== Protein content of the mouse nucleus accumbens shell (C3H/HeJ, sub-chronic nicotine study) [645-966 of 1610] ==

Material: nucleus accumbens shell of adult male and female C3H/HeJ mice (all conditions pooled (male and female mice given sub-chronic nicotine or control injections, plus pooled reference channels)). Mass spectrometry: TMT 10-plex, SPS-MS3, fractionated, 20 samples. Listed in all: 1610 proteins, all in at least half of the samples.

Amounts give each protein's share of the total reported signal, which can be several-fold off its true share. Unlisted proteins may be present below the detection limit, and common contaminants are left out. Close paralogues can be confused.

• Tpt1 (Translationally-controlled tumor protein); 250 ppm
• Ahcy (Adenosylhomocysteinase); 250 ppm
• Psmb5 (Proteasome subunit beta type-5); 250 ppm
• Echs1 (Enoyl-CoA hydratase, mitochondrial); 250 ppm
• Atp6v1d (V-type proton ATPase subunit D); 250 ppm
• Git1 (ARF GTPase-activating protein GIT1); 250 ppm
• Ube2v2 (Ubiquitin-conjugating enzyme E2 variant 2); 250 ppm
• Acot13 (Acyl-coenzyme A thioesterase 13); 240 ppm
• Nefh (Neurofilament heavy polypeptide); 240 ppm
• Iqsec1 (IQ motif and SEC7 domain-containing protein 1); 240 ppm
• Prep (Prolyl endopeptidase); 240 ppm
• Rgs6 (Regulator of G-protein signaling 6); 240 ppm
• Cmpk1 (UMP-CMP kinase); 240 ppm
• Arf5 (ADP-ribosylation factor 5); 240 ppm
• Rasal1 (RasGAP-activating-like protein 1); 240 ppm
• Aldh6a1 (Methylmalonate-semialdehyde/malonate-semialdehyde dehydrogenase [acylating], mitochondrial); 240 ppm
• Gprin1 (G protein-regulated inducer of neurite outgrowth 1); 240 ppm
• Dstn (Destrin); 240 ppm
• Bsg (Basigin); 240 ppm
• Fxyd6 (FXYD domain-containing ion transport regulator 6); 240 ppm
• Ap3b2 (AP-3 complex subunit beta-2); 240 ppm
• Psmc2 (26S proteasome regulatory subunit 7); 240 ppm
• Hnrnpl (Heterogeneous nuclear ribonucleoprotein L); 240 ppm
• Dync1li1 (Cytoplasmic dynein 1 light intermediate chain 1); 240 ppm
• Cyld (Ubiquitin carboxyl-terminal hydrolase CYLD); 230 ppm
• Pcca (Propionyl-CoA carboxylase alpha chain, mitochondrial); 230 ppm
• Cbr3 (Carbonyl reductase [NADPH] 3); 230 ppm
• Rrbp1 (Ribosome-binding protein 1); 230 ppm
• Gdap1l1 (Ganglioside-induced differentiation-associated protein 1-like 1); 230 ppm
• Itpa (Inosine triphosphate pyrophosphatase); 230 ppm
• Necab2 (N-terminal EF-hand calcium-binding protein 2); 230 ppm
• Sumo2/Sumo3 (Small ubiquitin-related modifier 2); 230 ppm
• Ndufa5 (NADH dehydrogenase [ubiquinone] 1 alpha subcomplex subunit 5); 230 ppm
• Lap3 (Cytosol aminopeptidase); 230 ppm
• Rpl12 (Large ribosomal subunit protein uL11); 230 ppm
• Ddc (Aromatic-L-amino-acid decarboxylase); 230 ppm
• Ppp1r9b (Neurabin-2); 230 ppm
• Grin2b (Glutamate receptor ionotropic, NMDA 2B); 220 ppm
• Rab5c (Ras-related protein Rab-5C); 220 ppm
• Dars1 (Aspartate--tRNA ligase, cytoplasmic); 220 ppm
• Erh (Enhancer of rudimentary homolog); 220 ppm
• Myl12b/Myl9 (Myosin regulatory light chain 12B); 220 ppm
• Ak3 (GTP:AMP phosphotransferase AK3, mitochondrial); 220 ppm
• Slc1a3 (Excitatory amino acid transporter 1); 220 ppm
• Sgta (Small glutamine-rich tetratricopeptide repeat-containing protein alpha); 220 ppm
• Fabp3 (Fatty acid-binding protein, heart); 220 ppm
• Cndp2 (Cytosolic non-specific dipeptidase); 220 ppm
• Ndufa2 (NADH dehydrogenase [ubiquinone] 1 alpha subcomplex subunit 2); 220 ppm
• Hdgfl3 (Hepatoma-derived growth factor-related protein 3); 220 ppm
• Atp6v1g1 (V-type proton ATPase subunit G 1); 220 ppm
• Nap1l4 (Nucleosome assembly protein 1-like 4); 220 ppm
• Psmc6 (26S proteasome regulatory subunit 10B); 220 ppm
• Erc2 (ERC protein 2); 220 ppm
• Arhgap1 (Rho GTPase-activating protein 1); 220 ppm
• Slc6a17 (Sodium-dependent neutral amino acid transporter SLC6A17); 220 ppm
• Bpnt1 (3'(2'),5'-bisphosphate nucleotidase 1); 220 ppm
• Lancl1 (Glutathione S-transferase LANCL1); 220 ppm
• Fam136a (Protein FAM136A); 220 ppm
• Prkar2a (cAMP-dependent protein kinase type II-alpha regulatory subunit); 220 ppm
• Gsr (Glutathione reductase, mitochondrial); 210 ppm
• Glrx3 (Glutaredoxin-3); 210 ppm
• Hnrnpm (Heterogeneous nuclear ribonucleoprotein M); 210 ppm
• Hnrnpa1 (Heterogeneous nuclear ribonucleoprotein A1); 210 ppm
• Pfkl (ATP-dependent 6-phosphofructokinase, liver type); 210 ppm
• Caskin1 (Caskin-1); 210 ppm
• Sh3bgrl3 (SH3 domain-binding glutamic acid-rich-like protein 3); 210 ppm
• Ppfia3 (Liprin-alpha-3); 210 ppm
• Pdia6 (Protein disulfide-isomerase A6); 210 ppm
• Bcas1 (Breast carcinoma-amplified sequence 1 homolog); 210 ppm
• Dlg3 (Disks large homolog 3); 210 ppm
• Pfn1 (Profilin-1); 210 ppm
• Sptb (Spectrin beta chain, erythrocytic); 210 ppm
• Cacna1e (Voltage-dependent R-type calcium channel subunit alpha-1E); 210 ppm
• Ptges3 (Prostaglandin E synthase 3); 210 ppm
• Psmb7 (Proteasome subunit beta type-7); 200 ppm
• Ndufv3 (NADH dehydrogenase [ubiquinone] flavoprotein 3, mitochondrial); 200 ppm
• Eloc (Elongin-C); 200 ppm
• Agap2 (Arf-GAP with GTPase, ANK repeat and PH domain-containing protein 2); 200 ppm
• Prdx3 (Thioredoxin-dependent peroxide reductase, mitochondrial); 200 ppm
• Map4 (Microtubule-associated protein 4); 200 ppm
• Actr3b (Actin-related protein 3B); 200 ppm
• Prkce (Protein kinase C epsilon type); 200 ppm
• M6pr (Cation-dependent mannose-6-phosphate receptor); 200 ppm
• Tom1l2 (TOM1-like protein 2); 200 ppm
• Negr1 (Neuronal growth regulator 1); 200 ppm
• Sugt1 (Protein SGT1 homolog); 200 ppm
• Tiprl (TIP41-like protein); 200 ppm
• Nif3l1 (NIF3-like protein 1); 200 ppm
• Cops6 (COP9 signalosome complex subunit 6); 200 ppm
• Acot7 (Cytosolic acyl coenzyme A thioester hydrolase); 200 ppm
• Cadm4 (Cell adhesion molecule 4); 200 ppm
• Kgd4 (Alpha-ketoglutarate dehydrogenase component 4); 200 ppm
• Cpe (Carboxypeptidase E); 200 ppm
• Ndufa13 (NADH dehydrogenase [ubiquinone] 1 alpha subcomplex subunit 13); 200 ppm
• Slc6a3 (Sodium-dependent dopamine transporter); 200 ppm
• Rps5 (Small ribosomal subunit protein uS7); 190 ppm
• Hsd17b10 (3-hydroxyacyl-CoA dehydrogenase type-2); 190 ppm
• Lmnb1 (Lamin-B1); 190 ppm
• Hdgf (Hepatoma-derived growth factor); 190 ppm
• Nme2 (Nucleoside diphosphate kinase B); 190 ppm
• Mtco2 (Cytochrome c oxidase subunit 2); 190 ppm
• Srsf1 (Serine/arginine-rich splicing factor 1); 190 ppm
• Pitpna (Phosphatidylinositol transfer protein alpha isoform); 190 ppm
• Rock2 (Rho-associated protein kinase 2); 190 ppm
• Dclk2 (Serine/threonine-protein kinase DCLK2); 190 ppm
• Psma6 (Proteasome subunit alpha type-6); 190 ppm
• L1cam (Neural cell adhesion molecule L1); 190 ppm
• Dmtn (Dematin); 190 ppm
• Clip2 (CAP-Gly domain-containing linker protein 2); 190 ppm
• Cfl2 (Cofilin-2); 190 ppm
• Hnrnpa0 (Heterogeneous nuclear ribonucleoprotein A0); 190 ppm
• Nudt3 (Diphosphoinositol polyphosphate phosphohydrolase 1); 190 ppm
• Grm2 (Metabotropic glutamate receptor 2); 190 ppm
• Atp1b2 (Sodium/potassium-transporting ATPase subunit beta-2); 190 ppm
• Vapb (Vesicle-associated membrane protein-associated protein B); 190 ppm
• Ppm1a (Protein phosphatase 1A); 190 ppm
• Cox7a2 (Cytochrome c oxidase subunit 7A2, mitochondrial); 190 ppm
• Lrrc7 (Leucine-rich repeat-containing protein 7); 190 ppm
• Syncrip (Heterogeneous nuclear ribonucleoprotein Q); 190 ppm
• Ctsb (Cathepsin B); 190 ppm
• Katnb1 (Katanin p80 WD40 repeat-containing subunit B1); 190 ppm
• Csnk2b (Casein kinase II subunit beta); 190 ppm
• Prkacb (cAMP-dependent protein kinase catalytic subunit beta); 190 ppm
• Rala (Ras-related protein Ral-A); 190 ppm
• Rpl7a (Large ribosomal subunit protein eL8); 190 ppm
• Atic (Bifunctional purine biosynthesis protein ATIC); 190 ppm
• Hibch (3-hydroxyisobutyryl-CoA hydrolase, mitochondrial); 180 ppm
• Hexb (Beta-hexosaminidase subunit beta); 180 ppm
• Txn (Thioredoxin); 180 ppm
• Rps8 (Small ribosomal subunit protein eS8); 180 ppm
• Mecp2 (Methyl-CpG-binding protein 2); 180 ppm
• Atp8a1 (Phospholipid-transporting ATPase IA); 180 ppm
• Mat2a (S-adenosylmethionine synthase isoform type-2); 180 ppm
• Naca (Nascent polypeptide-associated complex subunit alpha); 180 ppm
• Eef1d (Elongation factor 1-delta); 180 ppm
• Rpl18a (Large ribosomal subunit protein eL20); 180 ppm
• Ddx39b (Spliceosome RNA helicase Ddx39b); 180 ppm
• Actbl2 (Beta-actin-like protein 2); 180 ppm
• Ubxn6 (UBX domain-containing protein 6); 180 ppm
• Arhgef2 (Rho guanine nucleotide exchange factor 2); 180 ppm
• Hnrnpab (Heterogeneous nuclear ribonucleoprotein A/B); 180 ppm
• Rims1 (Regulating synaptic membrane exocytosis protein 1); 180 ppm
• Cops2 (COP9 signalosome complex subunit 2); 180 ppm
• Sec22b (Vesicle-trafficking protein SEC22b); 180 ppm
• Etfdh (Electron transfer flavoprotein-ubiquinone oxidoreductase, mitochondrial); 180 ppm
• Rap1a/Rap1b (Ras-related protein Rap-1A); 180 ppm
• Lgalsl (Galectin-related protein); 180 ppm
• Gprin3 (G protein-regulated inducer of neurite outgrowth 3); 180 ppm
• Rida (2-iminobutanoate/2-iminopropanoate deaminase); 180 ppm
• Sv2b (Synaptic vesicle glycoprotein 2B); 170 ppm
• Actn4 (Alpha-actinin-4); 170 ppm
• Sgip1 (SH3-containing GRB2-like protein 3-interacting protein 1); 170 ppm
• Rtcb (RNA-splicing ligase RtcB homolog); 170 ppm
• Pea15 (Astrocytic phosphoprotein PEA-15); 170 ppm
• Camk1d (Calcium/calmodulin-dependent protein kinase type 1D); 170 ppm
• Grin1 (Glutamate receptor ionotropic, NMDA 1); 170 ppm
• Snap47 (Synaptosomal-associated protein 47); 170 ppm
• Arpp21 (cAMP-regulated phosphoprotein 21); 170 ppm
• Fkbp2 (Peptidyl-prolyl cis-trans isomerase FKBP2); 170 ppm
• Nars1 (Asparagine--tRNA ligase, cytoplasmic); 170 ppm
• Rpl23a (Large ribosomal subunit protein uL23); 170 ppm
• Picalm (Phosphatidylinositol-binding clathrin assembly protein); 170 ppm
• Rpl7 (Large ribosomal subunit protein uL30); 170 ppm
• Gstm5 (Glutathione S-transferase Mu 5); 170 ppm
• Wdr7 (WD repeat-containing protein 7); 160 ppm
• Dnm3 (Dynamin-3); 160 ppm
• Rps23 (Small ribosomal subunit protein uS12); 160 ppm
• Inpp1 (Inositol polyphosphate 1-phosphatase); 160 ppm
• Rps19 (Small ribosomal subunit protein eS19); 160 ppm
• Ddx1 (ATP-dependent RNA helicase DDX1); 160 ppm
• Gng4 (Guanine nucleotide-binding protein G(I)/G(S)/G(O) subunit gamma-4); 160 ppm
• Pacs1 (Phosphofurin acidic cluster sorting protein 1); 160 ppm
• Khdrbs1/Khdrbs2 (KH domain-containing, RNA-binding, signal transduction-associated protein 1); 160 ppm
• Snx3 (Sorting nexin-3); 160 ppm
• H1-5 (Histone H1.5); 160 ppm
• Scamp5 (Secretory carrier-associated membrane protein 5); 160 ppm
• Rpl29 (Large ribosomal subunit protein eL29); 160 ppm
• Dynll1 (Dynein light chain 1, cytoplasmic); 160 ppm
• Prxl2a (Peroxiredoxin-like 2A); 160 ppm
• Psmc1 (26S proteasome regulatory subunit 4); 160 ppm
• Tollip (Toll-interacting protein); 160 ppm
• Timm13 (Mitochondrial import inner membrane translocase subunit Tim13); 160 ppm
• Ncald (Neurocalcin-delta); 160 ppm
• Ndufs5 (NADH dehydrogenase [ubiquinone] iron-sulfur protein 5); 160 ppm
• H1-0 (Histone H1.0); 160 ppm
• Erp29 (Endoplasmic reticulum resident protein 29); 160 ppm
• Pdcd6ip (Programmed cell death 6-interacting protein); 150 ppm
• Atp5if1 (ATPase inhibitor, mitochondrial); 150 ppm
• Afg3l2 (Mitochondrial inner membrane m-AAA protease component AFG3L2); 150 ppm
• Pcbp3/Pcbp2 (Poly(rC)-binding protein 3); 150 ppm
• Mtx1 (Metaxin-1); 150 ppm
• Cops8 (COP9 signalosome complex subunit 8); 150 ppm
• Add3 (Gamma-adducin); 150 ppm
• Atox1 (Copper transport protein ATOX1); 150 ppm
• Eif5a/Eif5a2 (Eukaryotic translation initiation factor 5A-1); 150 ppm
• Cdh2 (Cadherin-2); 150 ppm
• Gmps (GMP synthase [glutamine-hydrolyzing]); 150 ppm
• Rpl24 (Large ribosomal subunit protein eL24); 150 ppm
• Hnrnpul2 (Heterogeneous nuclear ribonucleoprotein U-like protein 2); 150 ppm
• Sec31a (Protein transport protein Sec31A); 150 ppm
• Polq (DNA polymerase theta); 150 ppm
• Pgd (6-phosphogluconate dehydrogenase, decarboxylating); 150 ppm
• Nt5c (5'(3')-deoxyribonucleotidase, cytosolic type); 150 ppm
• Erp44 (Endoplasmic reticulum resident protein 44); 150 ppm
• Pin1 (Peptidyl-prolyl cis-trans isomerase NIMA-interacting 1); 150 ppm
• Psip1 (PC4 and SFRS1-interacting protein); 150 ppm
• Ankrd63 (Ankyrin repeat domain-containing protein 63); 150 ppm
• Arrb1 (Beta-arrestin-1); 150 ppm
• Nudt2 (Bis(5'-nucleosyl)-tetraphosphatase [asymmetrical]); 140 ppm
• Clu (Clusterin); 140 ppm
• Rogdi (Protein rogdi homolog); 140 ppm
• Gja1 (Gap junction alpha-1 protein); 140 ppm
• Sfxn5 (Sideroflexin-5); 140 ppm
• Rpl8 (Large ribosomal subunit protein uL2); 140 ppm
• Mthfd1l (Monofunctional C1-tetrahydrofolate synthase, mitochondrial); 140 ppm
• Rps6 (Small ribosomal subunit protein eS6); 140 ppm
• Glo1 (Lactoylglutathione lyase); 140 ppm
• Psmd13 (26S proteasome non-ATPase regulatory subunit 13); 140 ppm
• Hibadh (3-hydroxyisobutyrate dehydrogenase, mitochondrial); 140 ppm
• Ykt6 (Synaptobrevin homolog YKT6); 140 ppm
• Tmem30a (Cell cycle control protein 50A); 140 ppm
• Akr7a2 (Aflatoxin B1 aldehyde reductase member 2); 140 ppm
• Nlgn2 (Neuroligin-2); 140 ppm
• Arl6ip5 (PRA1 family protein 3); 140 ppm
• Psmd5 (26S proteasome non-ATPase regulatory subunit 5); 140 ppm
• Flot1 (Flotillin-1); 140 ppm
• Pgm2l1 (Glucose 1,6-bisphosphate synthase); 140 ppm
• Safb/Safb2 (Scaffold attachment factor B1); 140 ppm
• Acot9/Acot10 (Acyl-coenzyme A thioesterase 9, mitochondrial); 130 ppm
• Spata2l (Spermatogenesis-associated protein 2-like protein); 130 ppm
• Tardbp (TAR DNA-binding protein 43); 130 ppm
• Vcl (Vinculin); 130 ppm
• Ap3m2 (AP-3 complex subunit mu-2); 130 ppm
• Dync1i2 (Cytoplasmic dynein 1 intermediate chain 2); 130 ppm
• Acsbg1 (Long-chain-fatty-acid--CoA ligase ACSBG1); 130 ppm
• Rps14 (Small ribosomal subunit protein uS11); 130 ppm
• Cask (Peripheral plasma membrane protein CASK); 130 ppm
• Rnh1 (Ribonuclease inhibitor); 130 ppm
• Nmt1 (Glycylpeptide N-tetradecanoyltransferase 1); 130 ppm
• Rpl10a (Large ribosomal subunit protein uL1); 130 ppm
• Dhx9 (ATP-dependent RNA helicase A); 130 ppm
• Ppa2 (Inorganic pyrophosphatase 2, mitochondrial); 130 ppm, seen in 10 of 20
• Pgls (6-phosphogluconolactonase); 130 ppm
• Chmp4b (Charged multivesicular body protein 4b); 130 ppm
• Myo18a (Unconventional myosin-XVIIIa); 130 ppm
• Rpl28 (Large ribosomal subunit protein eL28); 130 ppm
• Ppp1r2 (Protein phosphatase inhibitor 2); 130 ppm
• Kif5c (Kinesin heavy chain isoform 5C); 130 ppm
• Adss2 (Adenylosuccinate synthetase isozyme 2); 130 ppm
• Sccpdh (Saccharopine dehydrogenase-like oxidoreductase); 130 ppm
• Cd81 (CD81 antigen); 130 ppm
• Lrpprc (Leucine-rich PPR motif-containing protein, mitochondrial); 130 ppm
• Cdc37 (Hsp90 co-chaperone Cdc37); 130 ppm
• Tppp3 (Tubulin polymerization-promoting protein family member 3); 130 ppm
• Tpm1 (Tropomyosin alpha-1 chain); 130 ppm
• Adam22 (Disintegrin and metalloproteinase domain-containing protein 22); 130 ppm
• Psmb6 (Proteasome subunit beta type-6); 130 ppm
• Acat2 (Acetyl-CoA acetyltransferase, cytosolic); 130 ppm
• Celf2 (CUGBP Elav-like family member 2); 130 ppm
• Ube2i (SUMO-conjugating enzyme UBC9); 130 ppm
• Ak2 (Adenylate kinase 2, mitochondrial); 130 ppm
• Uchl3/Uchl4 (Ubiquitin carboxyl-terminal hydrolase isozyme L3); 130 ppm
• Actr1b (Beta-centractin); 130 ppm
• Dnm2 (Dynamin-2); 130 ppm
• Maob (Amine oxidase [flavin-containing] B); 130 ppm
• Dlgap2 (Disks large-associated protein 2); 130 ppm
• Stx12 (Syntaxin-12); 130 ppm
• Csde1 (Cold shock domain-containing protein E1); 130 ppm
• Gsk3b (Glycogen synthase kinase-3 beta); 130 ppm
• Timm8a1 (Mitochondrial import inner membrane translocase subunit Tim8 A); 130 ppm
• Asrgl1 (Isoaspartyl peptidase/L-asparaginase); 120 ppm
• Map1lc3a (Microtubule-associated protein 1 light chain 3 alpha); 120 ppm
• Rpl23 (Large ribosomal subunit protein uL14); 120 ppm
• Elavl1 (ELAV-like protein 1); 120 ppm
• Lancl2 (LanC-like protein 2); 120 ppm
• Grm5 (Metabotropic glutamate receptor 5); 120 ppm
• Nono (Non-POU domain-containing octamer-binding protein); 120 ppm
• Aldh1b1 (Aldehyde dehydrogenase X, mitochondrial); 120 ppm
• Arpc3 (Actin-related protein 2/3 complex subunit 3); 120 ppm
• Hars1 (Histidine--tRNA ligase, cytoplasmic); 120 ppm
• Hcn1/Hcn2 (Potassium/sodium hyperpolarization-activated cyclic nucleotide-gated channel 1); 120 ppm
• Pdcd5 (Programmed cell death protein 5); 120 ppm
• G6pdx (Glucose-6-phosphate 1-dehydrogenase X); 120 ppm
• Ndufb7 (NADH dehydrogenase [ubiquinone] 1 beta subcomplex subunit 7); 120 ppm
• Ndufa8 (NADH dehydrogenase [ubiquinone] 1 alpha subcomplex subunit 8); 120 ppm
• Slc32a1 (Vesicular inhibitory amino acid transporter); 120 ppm
• Sub1 (Activated RNA polymerase II transcriptional coactivator p15); 120 ppm
• Mtch2 (Mitochondrial carrier homolog 2); 120 ppm
• Arpp19 (cAMP-regulated phosphoprotein 19); 120 ppm
• Stum (Protein stum homolog); 120 ppm
• Rack1 (Small ribosomal subunit protein RACK1); 120 ppm
• Rcn1 (Reticulocalbin-1); 120 ppm
• Gmpr (GMP reductase 1); 120 ppm
• Src/Fyn/Yes1 (Proto-oncogene tyrosine-protein kinase Src); 120 ppm
• Auh (Methylglutaconyl-CoA hydratase, mitochondrial); 120 ppm
• Srm (Spermidine synthase); 120 ppm
• Atp5mg (ATP synthase F(0) complex subunit g, mitochondrial); 120 ppm
• Gnl1 (Guanine nucleotide-binding protein-like 1); 120 ppm
• Sh3gl1 (Endophilin-A2); 120 ppm
• Rnpep (Aminopeptidase B); 110 ppm
• Cadm1 (Cell adhesion molecule 1); 110 ppm
• Agfg1 (Arf-GAP domain and FG repeat-containing protein 1); 110 ppm
• Lrriq1 (Leucine-rich repeat- and IQ domain-containing protein 1); 110 ppm, seen in 10 of 20
• Mag (Myelin-associated glycoprotein); 110 ppm
• Arpc5 (Actin-related protein 2/3 complex subunit 5); 110 ppm
• Dnajc11 (DnaJ homolog subfamily C member 11); 110 ppm
• Prkcsh (Glucosidase 2 subunit beta); 110 ppm
• Prkca (Protein kinase C alpha type); 110 ppm
• Apmap (Adipocyte plasma membrane-associated protein); 110 ppm
• Decr1 (2,4-dienoyl-CoA reductase [(3E)-enoyl-CoA-producing], mitochondrial); 110 ppm
• Gripap1 (GRIP1-associated protein 1); 110 ppm
• Cyb5a (Cytochrome b5); 110 ppm
• Nol3 (Nucleolar protein 3); 110 ppm
• App (Amyloid-beta precursor protein); 110 ppm
• Arl8a/Arl8b (ADP-ribosylation factor-like protein 8A); 110 ppm
• Ilf3 (Interleukin enhancer-binding factor 3); 110 ppm
• Klc2 (Kinesin light chain 2); 110 ppm
• Stam (Signal transducing adapter molecule 1); 110 ppm
• Acot3/Acot6/Acot1/… (Acyl-coenzyme A thioesterase 3); 110 ppm
• Smap1 (Stromal membrane-associated protein 1); 110 ppm
• Nfs1 (Cysteine desulfurase); 110 ppm
• Camk2d (Calcium/calmodulin-dependent protein kinase type II subunit delta); 110 ppm